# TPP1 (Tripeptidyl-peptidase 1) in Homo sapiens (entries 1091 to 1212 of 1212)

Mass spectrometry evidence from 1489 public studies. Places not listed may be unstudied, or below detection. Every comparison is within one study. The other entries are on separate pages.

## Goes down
- alpha variant SARS-CoV-2 (7 days) vs not infected — human Calu-3 lung adenocarcinoma cells — 1.3x (n=3)
- development group (neonates and infants) vs children and adults — brain microvessels isolated from post-mortem human cortex — 3x (n=10)
- 48 h after BCR stimulation vs before stimulation — primary chronic lymphocytic leukemia B cells from peripheral blood of patients, cultured ex vivo — 1.6x (n=6)
- 96 h after BCR stimulation vs before stimulation — primary chronic lymphocytic leukemia B cells from peripheral blood of patients, cultured ex vivo — 1.5x (n=6)
- colorectal cancer tumor vs adjacent normal tissue — colon tissue from colorectal cancer patients — 1.6x (n=45)
- 1% O2 vs 20% O2 for 7 days — primary human coronary artery endothelial cells cultured for 7 days — 3.2x (n=5)
- Plasmax vs DMEM culture medium — human CRL-1620 brain cancer cells — 2.7x (n=3)
- conversion into adipocyte-like cells vs non-converted fibroblasts — normal human dermal fibroblasts cultured in vitro — 2.2x (n=6)
- WEHI-092 (10 µM, 6 h) vs DMSO — human DLD-1 colorectal cancer cells — 1.6x (n=5)
- WEHI-092 (6 h) vs DMSO — human DLD-1 colorectal adenocarcinoma cells — 1.6x (n=5)
- UVA irradiation (7 days) vs unirradiated — primary normal human epidermal keratinocytes (NHEK) expanded in culture — 1.6x (n=3)
- STIL vs FOXJ1-negative epithelium — laser-microdissected epithelial cells from human fallopian tube lesions and high-grade serous carcinoma — 2.2x (n=8)
- invasive carcinoma vs FOXJ1-negative epithelium — laser-microdissected epithelial cells from human fallopian tube lesions and high-grade serous carcinoma — 1.7x (n=6)
- 10 uM niclosamide vs DMSO — human foreskin fibroblasts (HFF) — 2.8x (n=3, technical repeats)
- BRG1 knockout after 8 months vs early time point — human HCT116 colorectal cancer cells — 1.7x (n=2)
- LYSET knockout vs wild type — lysosomes purified from human HEK293T cells — 13x (n=3)
- 10 µM tebufenpyrad vs DMSO solvent control, 24 h — culture medium of differentiated human HepaRG cells — 1.8x (n=3)
- HNF4A DNA-binding domain deletion vs wild type, at day 16 — immature hepatocytes (day 16 of differentiation) derived from human embryonic stem cells — 2.3x (n=4)
- miR-940 overexpression vs control pre-miR transfection — human HT-1080 fibrosarcoma cells — 1.9x (n=4)
- 5 uM alpha-amanitin (24 h) vs DMSO control — secretome (conditioned medium) of human Huh-7 cells — 2x (n=2)
- iPSC 201B7 vs parental dermal fibroblasts — human induced pluripotent stem cells 201B7 vs human dermal fibroblasts HDF1388 in culture — 4.7x (n=3)
- lesional psoriasis skin vs healthy control skin — laser-microdissected inner epidermis (excluding stratum corneum) of human skin biopsies — 1.8x (n=8)
- passage 0 vs day 17 of differentiation — human induced pluripotent stem cells differentiated into keratinocytes in culture — 1.8x (n=5)
- HSV-1 (MOI 0.1, 5 days) vs mock infection — human iPSC-derived (KOLF2.1J) neurons differentiated for 21 days — 1.8x (n=3)
- HSV-1 (MOI 1, 5 days) vs mock infection — human iPSC-derived (KOLF2.1J) neurons differentiated for 21 days — 1.9x (n=3)
- chronic BRAF-inhibitor resistant vs parental, both DMSO-treated — human K029A melanoma cells — 3.7x (n=3)
- ATP6V1E1 knockdown vs non-targeting control — lysosomes isolated by Lyso-IP from human K562 CRISPRi cells (total lysosomal extract) — 4.4x (n=3)
- imatinib-resistant ImR vs parental K562, both drug-free — human K562 chronic myeloid leukemia cells and their imatinib-resistant derivative ImR — 1.6x (n=4)
- day 34 vs day 22 of differentiation — kidney organoids differentiated from human induced pluripotent stem cells — 1.8x (n=3)
- RUNX1 depletion vs control — RNA-crosslinked protein interphase (OOPS) from human KU812 cells — 1.5x (n=3)
- lymphocyte-rich hepatocellular carcinoma vs adjacent normal tissue — formalin-fixed paraffin-embedded liver tissue from patients with hepatocellular carcinoma — 1.6x (n=13)
- fibrotic honeycomb airways vs non-fibrotic control airways — airway cells laser-microdissected from human lung tissue sections — 1.5x (n=6)
- TGF-β1 vs untreated — conditioned medium of human LX-2 hepatic stellate cell line — 1.9x (n=4)
- stimulation (anti-CD3/CD28, IL-12, IL-18, 18 h) vs IL-2 only — IL-2 expanded human MAIT cells isolated from blood and cultured — 3.6x (n=4)
- ruxolitinib vs untreated, both in hypoxia (1% O2) — mitochondria isolated from human MCF-7 cells — 2.1x
- BMH-21 (18 h) vs untreated — human MDA-MB-231 breast cancer cells — 2.1x (n=5)
- MDA-MB-231 triple-negative breast cancer cells vs non-tumorigenic MCF-10A cells — human MDA-MB-231 breast cancer cells vs human MCF-10A breast epithelial cells — 2.9x (n=9)
- wild-type CXCR4 overexpression vs control — human MDA-MB-231 breast cancer cells — 2.3x (n=3)
- COX4I1 sgRNA vs control sgRNA — mitochondria isolated from human MOLM-13 Cas9-expressing leukemia cells — 1.4x (n=3)
- M1 polarization (LPS + IFN-gamma) vs M2 polarization (IL-4 + IL-13) — in vitro polarized macrophages derived from blood monocytes of healthy donors — 1.9x (n=3)
- baicalein vs control, both stimulated with TGF-β1 — human MRC-5 lung fibroblast cells — 1.5x (n=3)
- IGF1 supplementation vs none, day 3 of differentiation — primary human myotubes differentiated in culture from skeletal muscle myoblasts in serum-free medium — 1.6x (n=4)
- SHP099 vs DMSO — conditioned medium of human pancreatic stellate cells — 1.7x (n=3)
- signet ring carcinoma cells vs non-cancerous epithelial cells — laser-microdissected cells from formalin-fixed prostate tissue of a patient with signet ring cell carcinoma — 1.6x (n=3)
- JNJ-64619178 plus indisulam (96 h) vs DMSO — human PSN1 pancreatic cancer cells — 2.3x (n=8)
- 48 h after enzymatic dissociation vs undissociated monolayer — human induced pluripotent stem cell-derived retinal pigment epithelium monolayers — 1.6x (n=3)
- HFrEF with right ventricular dysfunction vs non-failing donor hearts — right ventricular myocardium of human hearts — 1.7x (n=10)
- palbociclib alone (enlarged) vs palbociclib plus Torin1 for 6 days — human RPE1 cells arrested in G1 with palbociclib — 1.6x (n=3)
- enlarged cells vs contact-inhibited cells, both in palbociclib for 6 days — human RPE1 cells arrested in G1 with palbociclib — 2x (n=3)
- 2 days after wounding vs 1 day after wounding — full-thickness skin biopsies from leg wounds of healthy older adults — 1.4x (n=14)
- 7 days after wounding vs 1 day after wounding — full-thickness skin biopsies from leg wounds of healthy older adults — 1.4x (n=14)
- synovial sarcoma vs undifferentiated pleomorphic sarcoma — formalin-fixed paraffin-embedded soft tissue sarcoma tumours from patients — 2x (n=8)
- periprosthetic joint infection vs non-infectious arthroplasty failure — sonicate fluid from arthroplasty components removed at revision surgery from people — 2.5x (n=24)
- chronic vs acute stimulation at day 6 — in vitro stimulated primary human T cells — 3.3x (n=3)
- chronic vs acute stimulation at day 8 — in vitro stimulated primary human T cells — 3.4x (n=3)
- Semliki Forest virus infection vs mock — human THP-1 cells — 2x (n=4)
- MVA infection (12 h) vs mock-infected (12 h) — PMA-differentiated human THP-1 macrophages — 1.5x (n=2)
- MVA infection with cytosine arabinoside (12 h) vs mock-infected (12 h) — PMA-differentiated human THP-1 macrophages — 1.5x (n=2)
- temozolomide for 21 days vs untreated — human U251 glioblastoma cells under continuous temozolomide treatment — 1.5x (n=5)
- CPSF6 knockdown vs non-silencing control, both at 37 °C — human U-2 OS osteosarcoma cells — 2x (n=4)
- CPSF6 knockdown vs non-silencing control, both at 32 °C — human U-2 OS osteosarcoma cells — 1.8x (n=4)
- CPSF6 knockdown vs non-silencing control, both at 39 °C — human U-2 OS osteosarcoma cells — 1.8x (n=4)
- 32 °C vs 37 °C in non-silencing control cells — human U-2 OS osteosarcoma cells — 2.4x (n=4)
- 32 °C vs 37 °C in CPSF6 knockdown cells — human U-2 OS osteosarcoma cells — 2.1x (n=4)
- proliferative diabetic retinopathy vs idiopathic epiretinal membrane — vitreous humor of patients undergoing vitrectomy, depleted of abundant proteins — 2.2x (n=4)
- proliferative diabetic retinopathy vs age-related macular degeneration — vitreous humor of patients undergoing vitrectomy, depleted of abundant proteins — 2.2x (n=3)

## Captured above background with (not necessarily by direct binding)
- HA-calnexin pull-down vs HA tag alone, mock-infected — anti-HA pull-downs from human A549 cells constitutively expressing HA-tagged proteins — 4.2x (n=4)
- CLN3-HA pull-down under starvation vs control pull-down — anti-HA immunoprecipitates from human ARPE19 cells with doxycycline-inducible CLN3-HA — 2.3x (n=3)
- TMEM192-HA Lyso-IP of wild type cells vs cells without HA tag — anti-HA Lyso-IP from human ARPE19 cells — 3.8x (n=4)
- 3xFLAG-AMBRA1 pull-down vs 3xFLAG alone — anti-FLAG pull-downs from human CHLA-06 atypical teratoid rhabdoid tumor cells — 4.3x (n=5)
- 3xFLAG-AMBRA1 pull-down vs 3xFLAG alone, both with pevonedistat — anti-FLAG pull-downs from human CHLA-06 atypical teratoid rhabdoid tumor cells — 2.7x (n=5)
- 3xFLAG-AMBRA1 pull-down vs 3xFLAG alone — anti-FLAG pull-downs from human CHLA-266 atypical teratoid rhabdoid tumor cells — 2.1x (n=5)
- RP11-433J24.5 microprotein pull-down vs FLAG control — anti-FLAG pull-downs from human cells expressing FLAG-tagged constructs — quantified only in RP11-433J24.5 bait (n=3)
- full-length MKLP2-GFP pull-down vs GFP alone — GFP pull-downs from human cells — quantified only in MKLP2 full-length (n=3)
- DHX15 pull-down vs control IgG — immunoprecipitates from cultured human cells carrying a control Renilla sgRNA — 3.2x (n=3)
- x-alk-TA probe with UV vs without UV — neutravidin pull-downs of clicked probe-labeled proteins from human epithelial cancer cells — 2.3x (n=4)
- HA lysosome IP vs FLAG control IP, both DMSO-treated — lysosome immunoprecipitates (LysoIP, HA-tagged) from patient-derived glioblastoma stem-like cells vs FLAG-tag control immunoprecipitates from patient-derived glioblastoma stem-like cells — 21x (n=4)
- HA lysosome IP vs FLAG control IP, both mepazine-treated — lysosome immunoprecipitates (LysoIP, HA-tagged) from patient-derived glioblastoma stem-like cells vs FLAG-tag control immunoprecipitates from patient-derived glioblastoma stem-like cells — 21x (n=4)
- GlcNAz labeling vs no GlcNAz — GlcNAz click-chemistry pull-downs from human HEK293T cells — 6.2x (n=3)
- GFP-TRIB3 pull-down vs GFP alone — anti-GFP pull-downs from human HEK293T cells transiently expressing GFP-fusion proteins — 6.6x (n=3)
- GFP-TRIB3 N-terminal deletion pull-down vs GFP alone — anti-GFP pull-downs from human HEK293T cells transiently expressing GFP-fusion proteins — 8.9x (n=3)
- GFP-TRIB3 C-terminal deletion pull-down vs GFP alone — anti-GFP pull-downs from human HEK293T cells transiently expressing GFP-fusion proteins — 8.5x (n=3)
- TMEM192-3xHA vs TMEM192-2xFLAG IP, in TECPR2 mutant cells — lysosome immunoprecipitations from human 293T cells expressing tagged TMEM192 — 1300x (n=4)
- biotinylated glycoproteins vs non-biotinylated background, TECPR2 mutant cells — culture medium of human 293T cells — quantified only in MUT secretome (n=4)
- ER-tag anti-HA IP vs control-tag IP — human HEK293T cells expressing EMC3-mScarlet epitope-tag constructs — quantified only in ER IP (n=3)
- 3D spheres enriched for cancer stem cells vs adherent 2D culture — primary high-grade serous ovarian cancer cells derived from patient ascites and cultured ex vivo — 5x (n=10)
- HA-FLAG-CCNF pull-down vs HA-FLAG-TBC1D7 pull-down — anti-HA pull-downs from human SH-SY5Y cells stably expressing HA-FLAG-tagged proteins — 3.5x (n=3)
- OP-1 probe (10 µM) vs null probe (20 µM) — biotin-azide Neutravidin pull-downs of photo-crosslinked probe-labelled proteins from human SJSA-1 cells — quantified only in OP-1 probe (n=4)
- PP-2 probe (5 µM) vs null probe (20 µM) — biotin-azide Neutravidin pull-downs of photo-crosslinked probe-labelled proteins from human SJSA-1 cells — quantified only in PP-2 probe (n=4)
- probe PP-2 vs parent compound without probe — biotin-neutravidin enrichments of photo-crosslinked, clicked proteins from human SJSA-1 osteosarcoma cells — quantified only in probe (n=4)
- biotin-labelled surface pull-down vs no-biotin control — surface-biotinylated proteins from human U-87 MG glioblastoma cells — quantified only in U87 biotin (n=3)

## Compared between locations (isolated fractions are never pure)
- EV-rich SEC fraction vs bulk protein SEC fraction — Homo sapiens ascites — 4.2x higher (n=12)
- blood outgrowth endothelial cells vs umbilical vein endothelial cells, both untreated — Homo sapiens — 2.2x higher (n=3)
- immune-enriched vs tumor-enriched cellular neighborhood — archival FFPE triple-negative breast cancer tissue, laser-microdissected cellular neighborhoods — 3.7x higher (n=4)
- extracellular vesicles vs input CSF — Homo sapiens cerebrospinal fluid — 2.1x lower (n=2, technical repeats)
- cultured fibroblasts vs cultured keratinocytes — Homo sapiens — 2.5x higher (n=5)
- exomeres vs extracellular vesicle pellet, 2D culture — conditioned medium of human DiFi colorectal cancer cells — 3.9x higher (n=3)
- supermeres vs extracellular vesicle pellet, 2D culture — conditioned medium of human DiFi colorectal cancer cells — 5.8x higher (n=3)
- FOXJ1-positive vs FOXJ1-negative epithelium — laser-microdissected epithelial cells from human fallopian tube lesions and high-grade serous carcinoma — 1.9x higher (n=25)
- fibroblastic foci vs IPF alveoli — laser-capture microdissected formalin-fixed lung tissue from humans — 3.2x lower (n=12)
- foreskin fibroblasts vs H9 embryonic stem cells — Homo sapiens — 2.3x higher (n=3)
- foreskin fibroblasts vs HS980 embryonic stem cells — Homo sapiens — 1.8x higher (n=3)
- nuclear vs cytoplasmic fraction, mock-infected — Homo sapiens foreskin fibroblasts — 3.5x lower (n=3)
- HBMEC/ciB vs hCMEC/D3 plasma membrane — Homo sapiens plasma membrane — 2.4x lower (n=3)
- immortalized HCMEC/D3 cells vs primary HBMVEC — Homo sapiens — 1.8x lower (n=3)
- nuclear fraction vs cytoplasmic fraction — Homo sapiens HEK293F cells — quantified only in cytoplasm input (n=4)
- hepatic stellate cells vs hepatocytes — Homo sapiens — 7.8x lower (n=3)
- HepG2 cells vs PH5CH hepatocytes — Homo sapiens — 4.5x higher (n=3)
- HUVECs vs iPSCs — Homo sapiens — 2.3x higher (n=3)
- KURAMOCHI vs CAOV3 cells — Homo sapiens — 2.5x higher (n=6)
- CD44-negative GLAST-negative oligodendrocyte-like cells vs CD44-positive GLAST-positive astrocyte-like cells — sorted cells of the IDH1-mutant astrocytoma-derived line LGG275 after growth factor withdrawal — 1.7x lower (n=3)
- liver sinusoidal endothelial cells vs hepatocytes — Homo sapiens — 6.4x lower (n=3)
- blood vessels vs alveoli — laser-microdissected formalin-fixed paraffin-embedded lung sections from people with idiopathic pulmonary fibrosis — 2x lower (n=3)
- MoVes vs small EVs — extracellular vesicles from human MDA-MB-231 breast cancer cells — 2.7x higher (n=3)
- monocytes vs CD8+ T cells — Homo sapiens — 2.6x higher (n=4)
- extracellular vesicle fraction vs soluble factor fraction — serum-free conditioned medium of human MRC5 lung fibroblasts — 3.8x lower (n=5)
- nucleus vs cytosol — human neural stem cells — 1.7x lower (n=4)
- islets vs exocrine tissue, non-pregnant — Homo sapiens — 3.1x higher (n=6)
- stroma vs tumor epithelium — Homo sapiens — 1.6x higher (n=15)
- PC3 vs 22RV1 cells, both vehicle controls in full medium — Homo sapiens — 2.6x lower (n=2)
- subacromial bursa vs supraspinatus tendon — Homo sapiens — 1.8x higher (n=7)
- extracellular vesicles vs whole cell lysate — Homo sapiens trophectoderm stem cells — 3.3x lower (n=6)